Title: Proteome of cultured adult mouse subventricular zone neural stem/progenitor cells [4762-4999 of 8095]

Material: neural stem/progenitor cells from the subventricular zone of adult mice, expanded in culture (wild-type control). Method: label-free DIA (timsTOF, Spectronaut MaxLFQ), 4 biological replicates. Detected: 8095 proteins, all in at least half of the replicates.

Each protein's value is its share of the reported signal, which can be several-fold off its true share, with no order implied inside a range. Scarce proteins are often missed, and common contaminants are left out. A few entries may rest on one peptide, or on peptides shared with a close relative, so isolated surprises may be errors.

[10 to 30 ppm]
- Abcd4, Lysosomal cobalamin transporter ABCD4
- Abhd17c, Alpha/beta hydrolase domain-containing protein 17C
- Aff4, AF4/FMR2 family member 4
- Aftph, Aftiphilin
- Ag2, Uncharacterized protein C11orf96 homolog
- Alg11, GDP-Man:Man(3)GlcNAc(2)-PP-Dol alpha-1,2-mannosyltransferase
- Alg8, Dolichyl pyrophosphate Glc1Man9GlcNAc2 alpha-1,3-glucosyltransferase
- Alkbh8, tRNA (carboxymethyluridine(34)-5-O)-methyltransferase ALKBH8
- Anapc13, Anaphase-promoting complex subunit 13
- Ankrd10, Ankyrin repeat domain-containing protein 10
- Ankrd46, Ankyrin repeat domain-containing protein 46
- Ap4b1, AP-4 complex subunit beta-1
- Arf2, ADP-ribosylation factor 2
- Asf1a, Histone chaperone ASF1A
- Atn1, Atrophin-1
- Atpaf1, ATP synthase mitochondrial F1 complex assembly factor 1
- Aurka, Aurora kinase A
- Aven, Cell death regulator Aven
- Bag4, BAG family molecular chaperone regulator 4
- Bcar1, Breast cancer anti-estrogen resistance protein 1
- Bcl10, B-cell lymphoma/leukemia 10
- Bid, BH3-interacting domain death agonist
- Bloc1s4, Biogenesis of lysosome-related organelles complex 1 subunit 4
- Bmp1, Bone morphogenetic protein 1
- Bnip2, BCL2/adenovirus E1B 19 kDa protein-interacting protein 2
- Brca1, Breast cancer type 1 susceptibility protein homolog
- Brpf1, Peregrin
- Cacul1, CDK2-associated and cullin domain-containing protein 1
- Cant1, Soluble calcium-activated nucleotidase 1
- Capn7, Calpain-7
- Cbll1, E3 ubiquitin-protein ligase Hakai
- Ccny, Cyclin-Y
- Cdca2, Cell division cycle-associated protein 2
- Cdca7l, Cell division cycle-associated 7-like protein
- Cdk16, Cyclin-dependent kinase 16
- Cdyl, Chromodomain Y-like protein
- Cep43, Centrosomal protein 43
- Cep68, Centrosomal protein of 68 kDa
- Chpf, Chondroitin sulfate synthase 2
- Chsy1, Chondroitin sulfate synthase 1
- Clcn3, H(+)/Cl(-) exchange transporter 3
- Clip1, CAP-Gly domain-containing linker protein 1
- Cntfr, Ciliary neurotrophic factor receptor subunit alpha
- Coq6, Ubiquinone biosynthesis monooxygenase COQ6, mitochondrial
- Csnk1e, Casein kinase I isoform epsilon
- Csnk1g3, Casein kinase I isoform gamma-3
- Cstb, Cystatin-B
- Dcp1a, mRNA-decapping enzyme 1A
- Dda1, DET1- and DDB1-associated protein 1
- Ddx11, ATP-dependent DNA helicase DDX11
- Dna2, DNA replication ATP-dependent helicase/nuclease DNA2
- Dtd2, D-aminoacyl-tRNA deacylase 2
- Dxo, Decapping and exoribonuclease protein
- Ehbp1, EH domain-binding protein 1
- Eif2ak4, eIF-2-alpha kinase GCN2
- Elf2, ETS-related transcription factor Elf-2
- Elp6, Elongator complex protein 6
- Epb41l4a, Band 4.1-like protein 4A
- Ephb2, Ephrin type-B receptor 2
- Ephb3, Ephrin type-B receptor 3
- Esrra, Steroid hormone receptor ERR1
- Esyt1, Extended synaptotagmin-1
- Fam107b, Protein FAM107B
- Fam118b, Protein FAM118B
- Flad1, FAD synthase
- Foxred1, FAD-dependent oxidoreductase domain-containing protein 1
- Foxred2, FAD-dependent oxidoreductase domain-containing protein 2
- Fundc2, FUN14 domain-containing protein 2
- Gfra2, GDNF family receptor alpha-2
- Glcci1, Glucocorticoid-induced transcript 1 protein
- Gmeb2, Glucocorticoid modulatory element-binding protein 2
- Gpam, Glycerol-3-phosphate acyltransferase 1, mitochondrial
- Gpn3, GPN-loop GTPase 3
- Gpr107, Protein GPR107
- H2bc26/H2bu2, Histone H2B type 3-B
- Haus8, HAUS augmin-like complex subunit 8
- Hdac8, Histone deacetylase 8
- Hdhd3, Haloacid dehalogenase-like hydrolase domain-containing protein 3
- Hjurp, Holliday junction recognition protein
- Hmg20b, SWI/SNF-related matrix-associated actin-dependent regulator of chromatin subfamily E member 1-related
- Ids, Iduronate 2-sulfatase
- Igsf8, Immunoglobulin superfamily member 8
- Impact, Protein IMPACT
- Ing5, Inhibitor of growth protein 5
- Inpp5b, Type II inositol 1,4,5-trisphosphate 5-phosphatase
- Jagn1, Protein jagunal homolog 1
- Jmjd7, Bifunctional peptidase and (3S)-lysyl hydroxylase Jmjd7
- Jun, Transcription factor Jun
- Katnb1, Katanin p80 WD40 repeat-containing subunit B1
- Kdm6a, Lysine-specific demethylase 6A
- Kif14, Kinesin-like protein KIF14
- Kif18b, Kinesin-like protein KIF18B
- Kif1c, Kinesin-like protein KIF1C
- Kif7, Kinesin-like protein KIF7
- Klf12, Krueppel-like factor 12
- Knl1, Outer kinetochore KNL1 complex subunit KNL1
- Knop1, Lysine-rich nucleolar protein 1
- Kras, GTPase KRas
- Lage3, EKC/KEOPS complex subunit Lage3
- Lhpp, Phospholysine phosphohistidine inorganic pyrophosphate phosphatase
- Lztr1, Leucine-zipper-like transcriptional regulator 1
- Macrod1, ADP-ribose glycohydrolase MACROD1
- Marf1, Meiosis regulator and mRNA stability factor 1
- Mastl, Serine/threonine-protein kinase greatwall
- Mcee, Methylmalonyl-CoA epimerase, mitochondrial
- Med18, Mediator of RNA polymerase II transcription subunit 18
- Med21, Mediator of RNA polymerase II transcription subunit 21
- Med22, Mediator of RNA polymerase II transcription subunit 22
- Mef2d, Myocyte-specific enhancer factor 2D
- Mettl26, Methyltransferase-like 26
- Mgll, Monoglyceride lipase
- Mgrn1, E3 ubiquitin-protein ligase MGRN1
- Micu1, Calcium uptake protein 1, mitochondrial
- Mkrn2, E3 ubiquitin-protein ligase makorin-2
- Mpped2, Metallophosphoesterase MPPED2
- Mrgbp, MRG/MORF4L-binding protein
- Mrps14, Small ribosomal subunit protein uS14m
- Mrps21, Small ribosomal subunit protein bS21m
- Mtm1, Myotubularin
- Mttp, Microsomal triglyceride transfer protein large subunit
- Mvb12b, Multivesicular body subunit 12B
- Myl9, Myosin regulatory light polypeptide 9
- Ndufaf3, NADH dehydrogenase [ubiquinone] 1 alpha subcomplex assembly factor 3
- Nemp1, Nuclear envelope integral membrane protein 1
- Nlgn2, Neuroligin-2
- Nlrx1, NLR family member X1
- Nmnat1, Nicotinamide/nicotinic acid mononucleotide adenylyltransferase 1
- Nrm, Nurim
- Nubpl, Iron-sulfur cluster transfer protein NUBPL
- Nudt12, NAD-capped RNA hydrolase NUDT12
- Ocrl, Inositol polyphosphate 5-phosphatase OCRL
- Osbpl2, Oxysterol-binding protein-related protein 2
- Pacsin3, Protein kinase C and casein kinase II substrate protein 3
- Pag1, Phosphoprotein associated with glycosphingolipid-enriched microdomains 1
- Paox, Peroxisomal N(1)-acetyl-spermine/spermidine oxidase
- Paqr4, Progestin and adipoQ receptor family member 4
- Parp2, Poly [ADP-ribose] polymerase 2
- Parvb, Beta-parvin
- Paxip1, PAX-interacting protein 1
- Pcbd2, Pterin-4-alpha-carbinolamine dehydratase 2
- Pdss2, All trans-polyprenyl-diphosphate synthase PDSS2
- Pdzd8, PDZ domain-containing protein 8
- Phkg2, Phosphorylase b kinase gamma catalytic chain, liver/testis isoform
- Pla2g6, 85/88 kDa calcium-independent phospholipase A2
- Plaat3, Phospholipase A and acyltransferase 3
- Plekhf2, Pleckstrin homology domain-containing family F member 2
- Plekho2, Pleckstrin homology domain-containing family O member 2
- Pnpla8, Calcium-independent phospholipase A2-gamma
- Polr1g, DNA-directed RNA polymerase I subunit RPA34
- Polr1h, DNA-directed RNA polymerase I subunit RPA12
- Polr2l, DNA-directed RNA polymerases I, II, and III subunit RPABC5
- Polr3k, DNA-directed RNA polymerase III subunit RPC10
- Proser1, Proline and serine-rich protein 1
- Prr5, Proline-rich protein 5
- Psmf1, Proteasome inhibitor PI31 subunit
- Ptcd1, Pentatricopeptide repeat-containing protein 1, mitochondrial
- Ptcd2, Pentatricopeptide repeat-containing protein 2, mitochondrial
- Ptprj, Receptor-type tyrosine-protein phosphatase eta
- Pts, 6-pyruvoyl tetrahydrobiopterin synthase
- Q5EBG8, Uncharacterized protein C1orf50 homolog
- Q8C5K5, Uncharacterized protein CXorf38 homolog
- Q9D7E4, UPF0449 protein C19orf25 homolog
- Rab33b, Ras-related protein Rab-33B
- Rab3a, Ras-related protein Rab-3A
- Rab4b, Ras-related protein Rab-4B
- Rabggtb, Geranylgeranyl transferase type-2 subunit beta
- Rad51, DNA repair protein RAD51 homolog 1
- Rad54l2, Helicase ARIP4
- Rai1, Retinoic acid-induced protein 1
- Rbmx, RNA-binding motif protein, X chromosome
- Rbpms2, RNA-binding protein with multiple splicing 2
- Reep2, Receptor expression-enhancing protein 2
- Rgl3, Ral guanine nucleotide dissociation stimulator-like 3
- Rhbdf1, Inactive rhomboid protein 1
- Ring1, E3 ubiquitin-protein ligase RING1
- Rnf13, E3 ubiquitin-protein ligase RNF13
- Robo1, Roundabout homolog 1
- Rpusd2, Pseudouridylate synthase RPUSD2
- Rrn3, RNA polymerase I-specific transcription initiation factor RRN3
- Sac3d1, SAC3 domain-containing protein 1
- Sapcd2, Suppressor APC domain-containing protein 2
- Sco1, Protein SCO1 homolog, mitochondrial
- Secisbp2l, Selenocysteine insertion sequence-binding protein 2-like
- Selenon, Selenoprotein N
- Sez6l, Seizure 6-like protein
- Sipa1, Signal-induced proliferation-associated protein 1
- Sipa1l2, Signal-induced proliferation-associated 1-like protein 2
- Sirt1, NAD-dependent protein deacetylase sirtuin-1
- Skp2, S-phase kinase-associated protein 2
- Slc25a22, Mitochondrial glutamate carrier 1
- Slc25a23, Mitochondrial adenyl nucleotide antiporter SLC25A23
- Slc7a6, Y+L amino acid transporter 2
- Slc7a6os, Probable RNA polymerase II nuclear localization protein SLC7A6OS
- Smdt1, Essential MCU regulator, mitochondrial
- Smpdl3a, Cyclic GMP-AMP phosphodiesterase SMPDL3A
- Smug1, Single-strand selective monofunctional uracil DNA glycosylase
- Sox6, Transcription factor SOX-6
- Spag5, Sperm-associated antigen 5
- Sra1, Steroid receptor RNA activator 1
- Srp19, Signal recognition particle 19 kDa protein
- Stk11, Serine/threonine-protein kinase STK11
- Sypl1, Synaptophysin-like protein 1
- Szrd1, SUZ RNA-binding domain-containing
- Taf2, Transcription initiation factor TFIID subunit 2
- Taf6l, TAF6-like RNA polymerase II p300/CBP-associated factor-associated factor 65 kDa subunit 6L
- Tarbp2, RISC-loading complex subunit TARBP2
- Tax1bp3, Tax1-binding protein 3
- Tcf4, Transcription factor 4
- Tcp11l1, T-complex protein 11-like protein 1
- Tigar, Fructose-2,6-bisphosphatase TIGAR
- Timmdc1, Complex I assembly factor TIMMDC1, mitochondrial
- Tmem9b, Transmembrane protein 9B
- Tram1, Translocating chain-associated membrane protein 1
- Tsen54, tRNA-splicing endonuclease subunit Sen54
- Ttpa, Alpha-tocopherol transfer protein
- Txndc16, Thioredoxin domain-containing protein 16
- Tyro3, Tyrosine-protein kinase receptor TYRO3
- Tyw5, tRNA wybutosine-synthesizing protein 5
- Ube2d1, Ubiquitin-conjugating enzyme E2 D1
- Ube2e1, Ubiquitin-conjugating enzyme E2 E1
- Ube2g2, Ubiquitin-conjugating enzyme E2 G2
- Uck1, Uridine-cytidine kinase 1
- Uprt, Uracil phosphoribosyltransferase homolog
- Usp38, Ubiquitin carboxyl-terminal hydrolase 38
- Vamp7, Vesicle-associated membrane protein 7
- Vps41, Vacuolar protein sorting-associated protein 41 homolog
- Vti1a, Vesicle transport through interaction with t-SNAREs homolog 1A
- Wbp4, WW domain-binding protein 4
- Wdr24, GATOR2 complex protein WDR24
- Wdr44, WD repeat-containing protein 44
- Wdr54, WD repeat-containing protein 54
- Wipi2, WD repeat domain phosphoinositide-interacting protein 2
- Xpnpep3, Xaa-Pro aminopeptidase 3
- Zcchc24, Zinc finger CCHC domain-containing protein 24
- Zfand5, AN1-type zinc finger protein 5
- Zfx, Zinc finger X-chromosomal protein
- Zhx2, Zinc fingers and homeoboxes protein 2
- Zmat3, Zinc finger matrin-type protein 3